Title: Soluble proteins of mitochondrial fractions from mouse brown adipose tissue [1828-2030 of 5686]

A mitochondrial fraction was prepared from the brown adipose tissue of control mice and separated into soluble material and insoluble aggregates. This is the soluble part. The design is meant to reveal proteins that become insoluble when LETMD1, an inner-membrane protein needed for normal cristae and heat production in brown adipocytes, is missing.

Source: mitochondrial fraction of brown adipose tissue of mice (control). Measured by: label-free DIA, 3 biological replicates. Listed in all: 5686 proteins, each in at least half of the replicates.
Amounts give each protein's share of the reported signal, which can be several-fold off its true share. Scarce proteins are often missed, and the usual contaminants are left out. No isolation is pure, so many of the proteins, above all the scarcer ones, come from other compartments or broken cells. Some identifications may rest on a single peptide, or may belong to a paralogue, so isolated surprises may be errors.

Thrombospondin-1 (Thbs1): 39 ppm; Translationally-controlled tumor protein (Tpt1): 39 ppm, annotated in: cytoplasm; Transcription intermediary factor 1-beta (Trim28): 39 ppm, annotated in: nucleus; DNA repair nuclease/redox regulator APEX1 (Apex1): 39 ppm, annotated in: nucleus and nucleolus; Ragulator complex protein LAMTOR4 (Lamtor4): 39 ppm, annotated in: lysosome; rRNA methyltransferase 2, mitochondrial (Mrm2): 39 ppm, annotated in: mitochondrion; Heterogeneous nuclear ribonucleoprotein H2 (Hnrnph2): 38 ppm, annotated in: nucleus and nucleoplasm; Mothers against decapentaplegic homolog 3 (Smad3): 38 ppm, annotated in: cytoplasm and nucleus; Calpastatin (Cast): 38 ppm; Exocyst complex component 1 (Exoc1): 38 ppm, annotated in: midbody and midbody ring; Adrenodoxin, mitochondrial (Fdx1): 38 ppm, annotated in: mitochondrion; SH3 domain-binding glutamic acid-rich-like protein 2 (Sh3bgrl2): 38 ppm, annotated in: nucleus; Calcium-regulated heat stable protein 1 (Carhsp1): 38 ppm, annotated in: cytoplasm and p-body; Eukaryotic translation initiation factor 2 subunit 1 (Eif2s1): 38 ppm, annotated in: cytoplasm and stress granule; Peroxisomal biogenesis factor 3 (Pex3): 38 ppm, annotated in: peroxisome; Trem-like transcript 1 protein (Treml1): 38 ppm, annotated in: cell membrane and cytoplasm; Glutathione S-transferase A4 (Gsta4): 38 ppm, annotated in: cytoplasm; S-formylglutathione hydrolase (Esd): 38 ppm, annotated in: cytoplasm and cytoplasmic vesicle; Ubiquitin-conjugating enzyme E2 D3 (Ube2d3/Ube2d2): 38 ppm, annotated in: cell membrane and endosome membrane; CDK5 regulatory subunit-associated protein 3 (Cdk5rap3): 38 ppm, annotated in: endoplasmic reticulum and cytoplasm; Thymidine kinase 2, mitochondrial (Tk2): 38 ppm, annotated in: mitochondrion; Sphingomyelin phosphodiesterase (Smpd1): 38 ppm, annotated in: lysosome and lipid droplet.
Atypical kinase COQ8B, mitochondrial (Coq8b): 38 ppm, annotated in: mitochondrion and cytoplasm; N-acyl-phosphatidylethanolamine-hydrolyzing phospholipase D (Napepld): 38 ppm, annotated in: Golgi and early endosome membrane; Synaptobrevin homolog YKT6 (Ykt6): 38 ppm, annotated in: cytoplasm and cytosol; MYG1 exonuclease (Myg1): 38 ppm, annotated in: nucleus and nucleoplasm; Ras-related protein Rab-22A (Rab22a): 38 ppm, annotated in: endosome membrane and cell membrane; Vesicle transport protein GOT1B (Golt1b): 38 ppm, annotated in: Golgi; DNA damage-binding protein 1 (Ddb1): 38 ppm, annotated in: cytoplasm and nucleus; Coiled-coil-helix-coiled-coil-helix domain-containing protein 7 (Chchd7): 38 ppm, annotated in: mitochondrion; GTP-binding protein Rheb (Rheb): 38 ppm, annotated in: endomembrane system and lysosome; GDP-fucose protein O-fucosyltransferase 1 (Pofut1): 38 ppm, annotated in: endoplasmic reticulum; 5'-deoxynucleotidase HDDC2 (Hddc2): 38 ppm; NADH-ubiquinone oxidoreductase chain 2 (mt-Nd2): 38 ppm, annotated in: mitochondrion; Cytochrome c oxidase assembly factor 6 homolog (Coa6): 38 ppm, annotated in: mitochondrion; Transport and Golgi organization protein 1 homolog (Mia3): 38 ppm; Neuroblastoma-amplified sequence (Nbas): 38 ppm; Prenylated Rab acceptor protein 1 (Rabac1): 38 ppm, annotated in: cell membrane and cytoplasm; Myosin-binding protein C, fast-type (Mybpc2): 37 ppm; Myoferlin (Myof): 37 ppm, annotated in: cell membrane and nucleus; Small integral membrane protein 8 (Smim8): 37 ppm, annotated in: membrane; Glycogen phosphorylase, muscle form (Pygm): 37 ppm; Mitochondrial outer membrane protein SLC25A46 (Slc25a46): 37 ppm, annotated in: mitochondrion; ATP-dependent RNA helicase DHX58 (Dhx58): 37 ppm, annotated in: cytoplasm.
Glutamyl-tRNA(Gln) amidotransferase subunit C, mitochondrial (Gatc): 37 ppm, annotated in: mitochondrion; Eukaryotic translation initiation factor 3 subunit F (Eif3f): 37 ppm, annotated in: cytoplasm; Serine incorporator 3 (Serinc3): 37 ppm, annotated in: cell membrane and Golgi; Alpha-parvin (Parva): 37 ppm, annotated in: cell junction and focal adhesion; Vacuolar protein sorting-associated protein VTA1 homolog (Vta1): 37 ppm, annotated in: cytoplasm and endosome membrane; Ubiquitin-associated domain-containing protein 2 (Ubac2): 37 ppm, annotated in: endoplasmic reticulum; Endoplasmic reticulum resident protein 44 (Erp44): 37 ppm, annotated in: endoplasmic reticulum; Ral GTPase-activating protein subunit alpha-2 (Ralgapa2): 37 ppm, annotated in: cytoplasm; Plastin-3 (Pls3): 37 ppm, annotated in: cytoplasm; Iron-sulfur cluster assembly 1 homolog, mitochondrial (Isca1): 37 ppm, annotated in: mitochondrion; eIF5-mimic protein 2 (Bzw1): 37 ppm; Apolipoprotein C-IV (Apoc4): 37 ppm, annotated in: secreted; Glycogenin-1 (Gyg1): 37 ppm, annotated in: cytoplasm and nucleus; Thioredoxin-interacting protein (Txnip): 37 ppm, annotated in: cytoplasm; Protein arginine methyltransferase NDUFAF7, mitochondrial (Ndufaf7): 37 ppm, annotated in: mitochondrion; Ataxin-2 (Atxn2): 37 ppm, annotated in: cytoplasm; Alpha-N-acetylgalactosaminidase (Naga): 37 ppm, annotated in: lysosome; NADH-ubiquinone oxidoreductase chain 5 (Mtnd5): 37 ppm, annotated in: mitochondrion; Ubiquitin-ribosomal protein eS31 fusion protein (Rps27a): 37 ppm, annotated in: cytoplasm and nucleus; Deoxyuridine 5'-triphosphate nucleotidohydrolase (Dut): 37 ppm, annotated in: nucleus; 4-hydroxyphenylpyruvate dioxygenase-like protein (Hpdl): 37 ppm, annotated in: mitochondrion; Thioredoxin reductase 1, cytoplasmic (Txnrd1): 37 ppm, annotated in: cytoplasm.
Alpha-1,6-mannosyl-glycoprotein 2-beta-N-acetylglucosaminyltransferase (Mgat2): 37 ppm, annotated in: Golgi; Lysocardiolipin acyltransferase 1 (Lclat1): 37 ppm, annotated in: endoplasmic reticulum; Eukaryotic translation initiation factor 5B (Eif5b): 37 ppm, annotated in: cytoplasm; Dihydropyrimidinase-related protein 3 (Dpysl3): 37 ppm; S-adenosylhomocysteine hydrolase-like protein 1 (Ahcyl1): 37 ppm, annotated in: endoplasmic reticulum and cytoplasm; Dipeptidyl peptidase 2 (Dpp7): 37 ppm, annotated in: lysosome and cytoplasmic vesicle; N-acetylated-alpha-linked acidic dipeptidase 2 (Naalad2): 37 ppm, annotated in: cell membrane; Growth hormone-inducible transmembrane protein (Ghitm): 37 ppm, annotated in: mitochondrion; Protein S100-A16 (S100a16): 37 ppm; Cytochrome c oxidase assembly protein COX11, mitochondrial (Cox11): 37 ppm, annotated in: mitochondrion; Inosine triphosphate pyrophosphatase (Itpa): 37 ppm, annotated in: cytoplasm; Large ribosomal subunit protein uL29 (Rpl35): 36 ppm, annotated in: cytoplasm; Haptoglobin (Hp): 36 ppm, annotated in: secreted; Mast cell protease 4 (Mcpt4): 36 ppm; Apoptosis regulator BAX (Bax): 36 ppm, annotated in: mitochondrion and cytoplasm; Barrier-to-autointegration factor (Banf1): 36 ppm, annotated in: nucleus and chromosome; Large ribosomal subunit protein mL55 (Mrpl55): 36 ppm, annotated in: mitochondrion; DnaJ heat shock protein family (Hsp40) member C13 (Dnajc13): 36 ppm; Flavin-containing monooxygenase 5 (Fmo5): 36 ppm, annotated in: microsome membrane and endoplasmic reticulum; BCL2/adenovirus E1B 19 kDa protein-interacting protein 3 (Bnip3): 36 ppm, annotated in: mitochondrion; 7-dehydrocholesterol reductase (Dhcr7): 36 ppm, annotated in: endoplasmic reticulum; Phosphoglycerate kinase 2 (Pgk2): 36 ppm, annotated in: cytoplasm.
Wolframin (Wfs1): 36 ppm, annotated in: endoplasmic reticulum and cytoplasmic vesicle; Heparan N-sulfatase (Sgsh): 36 ppm; Purine nucleoside phosphorylase (Pnp): 36 ppm, annotated in: cytoplasm; Mitochondrial adenyl nucleotide antiporter SLC25A23 (Slc25a23): 36 ppm, annotated in: mitochondrion; Proteasome subunit alpha type-5 (Psma5): 36 ppm, annotated in: cytoplasm and nucleus; Oxysterol-binding protein-related protein 8 (Osbpl8): 36 ppm, annotated in: endoplasmic reticulum and nucleus; Kininogen-1 (Kng1): 36 ppm, annotated in: secreted and extracellular space; Platelet-activating factor acetylhydrolase IB subunit alpha2 (Pafah1b2): 36 ppm, annotated in: cytoplasm; Rab-like protein 6 (Rabl6): 36 ppm, annotated in: nucleus and cytoplasm; Alpha-amylase 1 (Amy1): 36 ppm, annotated in: secreted; Ubiquitin-like-conjugating enzyme ATG3 (Atg3): 36 ppm, annotated in: cytoplasm; Histone H1.5 (H1-5): 36 ppm, annotated in: nucleus and chromosome; GPI-anchor transamidase component PIGT (Pigt): 36 ppm, annotated in: endoplasmic reticulum; Tissue factor (F3): 36 ppm, annotated in: membrane; Mitochondrial import receptor subunit TOM5 homolog (Tomm5): 36 ppm, annotated in: mitochondrion; Biliverdin reductase A (Blvra): 36 ppm, annotated in: cytoplasm and cytosol; Large ribosomal subunit protein bL34m (Mrpl34): 36 ppm, annotated in: mitochondrion; 14-3-3 protein eta (Ywhah): 36 ppm, annotated in: cytoplasm; Glutathione hydrolase 5 proenzyme (Ggt5): 35 ppm, annotated in: membrane; V-type proton ATPase 116 kDa subunit a 2 (Atp6v0a2): 35 ppm, annotated in: cell membrane and endosome membrane; E3 ubiquitin-protein ligase CHIP (Stub1): 35 ppm, annotated in: cytoplasm and nucleus; Golgi resident protein GCP60 (Acbd3): 35 ppm, annotated in: Golgi and mitochondrion.
Large ribosomal subunit protein mL52 (Mrpl52): 35 ppm, annotated in: mitochondrion; Rho GTPase-activating protein 17 (Arhgap17): 35 ppm, annotated in: membrane and cytoplasm; NEDD8-conjugating enzyme Ubc12 (Ube2m): 35 ppm; Hydroxyacylglutathione hydrolase, mitochondrial (Hagh): 35 ppm, annotated in: mitochondrion and cytoplasm; ADP-ribosylation factor 4 (Arf4): 35 ppm, annotated in: Golgi and membrane; Calpain small subunit 1 (Capns1): 35 ppm, annotated in: cytoplasm and cell membrane; Uncharacterized protein C6orf47 homolog (D17h6s53e): 35 ppm; Ferredoxin-2, mitochondrial (Fdx2): 35 ppm, annotated in: mitochondrion; Bifunctional purine biosynthesis protein ATIC (Atic): 35 ppm, annotated in: cytoplasm and cytosol; Protein LSM12 (Lsm12): 35 ppm, annotated in: cytoplasm; GATOR2 complex protein MIOS (Mios): 35 ppm, annotated in: lysosome; Small ribosomal subunit protein mS25 (Mrps25): 35 ppm, annotated in: mitochondrion; Periostin (Postn): 35 ppm, annotated in: Golgi and secreted; Acidic leucine-rich nuclear phosphoprotein 32 family member A (Anp32a): 35 ppm, annotated in: nucleus and cytoplasm; Leukotriene A-4 hydrolase (Lta4h): 35 ppm, annotated in: cytoplasm; TBC1 domain family member 15 (Tbc1d15): 35 ppm, annotated in: cytoplasm; Ragulator complex protein LAMTOR5 (Lamtor5): 35 ppm, annotated in: lysosome and cytoplasm; Cholinesterase (Bche): 35 ppm, annotated in: secreted; TSC22 domain family protein 4 (Tsc22d4): 35 ppm; Signal transducer and activator of transcription (Stat1): 35 ppm; Platelet-activating factor acetylhydrolase IB subunit beta (Pafah1b1): 35 ppm, annotated in: cytoplasm and cytoskeleton; Splicing factor U2AF 65 kDa subunit (U2af2): 35 ppm, annotated in: nucleus.
Toll-interacting protein (Tollip): 35 ppm, annotated in: cytoplasm and endosome; Fermitin family homolog 2 (Fermt2): 35 ppm, annotated in: cytoplasm and cell cortex; Eukaryotic translation initiation factor 2 subunit 2 (Eif2s2): 35 ppm, annotated in: cytoplasm and cytosol; Tripartite motif-containing protein 72 (Trim72): 35 ppm, annotated in: cell membrane and sarcolemma; Transmembrane protein 192 (Tmem192): 35 ppm, annotated in: lysosome and late endosome; Protein transport protein Sec61 subunit alpha isoform 1 (Sec61a1): 35 ppm, annotated in: endoplasmic reticulum; Synaptophysin-like protein 1 (Sypl1): 34 ppm, annotated in: cytoplasmic vesicle membrane and melanosome; RNA-binding protein 25 (Rbm25): 34 ppm, annotated in: nucleus and cytoplasm; Heterogeneous nuclear ribonucleoprotein F (Hnrnpf): 34 ppm, annotated in: nucleus and nucleoplasm; Large ribosomal subunit protein eL32 (Rpl32): 34 ppm, annotated in: cytoplasm; Retinoid-inducible serine carboxypeptidase (Scpep1): 34 ppm, annotated in: secreted; Cytochrome b-c1 complex subunit 10 (Uqcr11): 34 ppm, annotated in: mitochondrion; Protein mono-ADP-ribosyltransferase PARP3 (Parp3): 34 ppm, annotated in: nucleus and chromosome; Beta-enolase (Eno3): 34 ppm, annotated in: cytoplasm; Tropomyosin alpha-1 chain (Tpm1): 34 ppm, annotated in: cytoplasm and cytoskeleton; Cyclic GMP-AMP phosphodiesterase SMPDL3A (Smpdl3a): 34 ppm, annotated in: secreted; Clusterin (Clu): 34 ppm, annotated in: secreted and nucleus; Lysosomal cobalamin transport escort protein LMBD1 (Lmbrd1): 34 ppm, annotated in: endoplasmic reticulum and lysosome; Bifunctional glutamate/proline--tRNA ligase (Eprs1): 34 ppm, annotated in: cytoplasm and cytosol; AH receptor-interacting protein (Aip): 34 ppm, annotated in: cytoplasm; Erbin (Erbin): 34 ppm, annotated in: cell junction and hemidesmosome; Bis(monoacylglycero)phosphate synthase CLN5 (Cln5): 34 ppm, annotated in: lysosome and membrane.
Guanine nucleotide-binding protein G(I)/G(S)/G(O) subunit gamma-2 (Gng2): 34 ppm, annotated in: cell membrane; Alpha-actinin-2 (Actn2): 34 ppm, annotated in: cytoplasm and myofibril; Rab GTPase-activating protein 1-like (Rabgap1l): 34 ppm, annotated in: early endosome and Golgi; Integrin alpha-V (Itgav): 34 ppm, annotated in: cell membrane and cell junction; Trafficking protein particle complex 8 (Trappc8): 34 ppm; Broad substrate specificity ATP-binding cassette transporter ABCG2 (Abcg2): 34 ppm, annotated in: cell membrane and apical cell membrane; RNA-binding protein 3 (Rbm3): 34 ppm, annotated in: nucleus and cytoplasm; Syntaxin-4 (Stx4): 34 ppm, annotated in: cell membrane and cell projection; AP-1 complex subunit sigma-1A (Ap1s1): 34 ppm, annotated in: Golgi and cytoplasmic vesicle membrane; ATP-binding cassette sub-family D member 1 (Abcd1): 34 ppm, annotated in: peroxisome and mitochondrion; Protein transport protein Sec23A (Sec23a): 34 ppm, annotated in: cytoplasmic vesicle and copii-coated vesicle membrane; Sterol 26-hydroxylase, mitochondrial (Cyp27a1): 34 ppm, annotated in: mitochondrion; Beta-glucuronidase (Gusb): 34 ppm, annotated in: lysosome and endoplasmic reticulum; Protein phosphatase methylesterase 1 (Ppme1): 34 ppm; Syntenin-1 (Sdcbp): 34 ppm, annotated in: cell junction and focal adhesion; Glutamine--tRNA ligase (Qars1): 34 ppm, annotated in: cytoplasm and cytosol; Testis-expressed protein 264 homolog (Tex264): 34 ppm, annotated in: endoplasmic reticulum and cytoplasmic vesicle; Mitochondrial ubiquitin ligase activator of NFKB 1 (Mul1): 34 ppm, annotated in: mitochondrion and peroxisome; Myosin regulatory light chain 11 (Myl11): 34 ppm; Guanine nucleotide exchange factor MSS4 (Rabif): 34 ppm; Unconventional myosin-XVIIIa (Myo18a): 34 ppm, annotated in: Golgi and cytoplasm; Cytosolic acyl coenzyme A thioester hydrolase (Acot7): 34 ppm, annotated in: cytoplasm and cytosol.
Protein PET117 homolog, mitochondrial (Pet117): 34 ppm, annotated in: mitochondrion; Vacuolar protein sorting-associated protein 45 (Vps45): 34 ppm, annotated in: Golgi and endosome membrane; Developmentally-regulated GTP-binding protein 1 (Drg1): 34 ppm, annotated in: nucleus and cytoplasm; D-2-hydroxyglutarate dehydrogenase, mitochondrial (D2hgdh): 34 ppm, annotated in: mitochondrion; AP-3 complex subunit sigma-1 (Ap3s1): 33 ppm, annotated in: Golgi and cytoplasmic vesicle membrane; Solute carrier family 12 member 2 (Slc12a2): 33 ppm, annotated in: basolateral cell membrane; Tyrosine--tRNA ligase, cytoplasmic (Yars1): 33 ppm, annotated in: cytoplasm and nucleus; DnaJ homolog subfamily C member 28 (Dnajc28): 33 ppm; Probable cysteine--tRNA ligase, mitochondrial (Cars2): 33 ppm, annotated in: mitochondrion; Ras-related protein Rab-12 (Rab12): 33 ppm, annotated in: recycling endosome membrane and lysosome; Uridine-cytidine kinase-like 1 (Uckl1): 33 ppm, annotated in: cytoplasm and nucleus; Serine/arginine-rich splicing factor 3 (Srsf3): 33 ppm, annotated in: nucleus and cytoplasm; Tripartite motif-containing protein 43A (Trim43a): 33 ppm; Polyisoprenoid diphosphate/phosphate phosphohydrolase PLPP6 (Plpp6): 33 ppm, annotated in: endoplasmic reticulum and nucleus; Proteasome subunit alpha type-1 (Psma1): 33 ppm, annotated in: cytoplasm and nucleus; FAD-dependent oxidoreductase domain-containing protein 1 (Foxred1): 33 ppm, annotated in: mitochondrion; Coiled-coil domain-containing protein 134 (Ccdc134): 33 ppm, annotated in: endoplasmic reticulum and secreted; Anaphase-promoting complex subunit 2 (Anapc2): 33 ppm; Nectin-2 (Nectin2): 33 ppm, annotated in: cell membrane; Di-N-acetylchitobiase (Ctbs): 33 ppm, annotated in: lysosome; Apoptosis inhibitor 5 (Api5): 33 ppm, annotated in: nucleus and cytoplasm; Clathrin light chain B (Cltb): 33 ppm, annotated in: cytoplasmic vesicle membrane and membrane.
Bifunctional phosphoribosylaminoimidazole carboxylase/phosphoribosylaminoimidazole succinocarboxamide synthetase (Paics): 33 ppm; Coagulation factor XIII A chain (F13a1): 33 ppm, annotated in: cytoplasm and secreted; Dynactin subunit 5 (Dctn5): 33 ppm, annotated in: cytoplasm and cytoskeleton; Chitinase domain-containing protein 1 (Chid1): 33 ppm, annotated in: secreted and lysosome; Tubulin beta-6 chain (Tubb6): 33 ppm, annotated in: cytoplasm and cytoskeleton.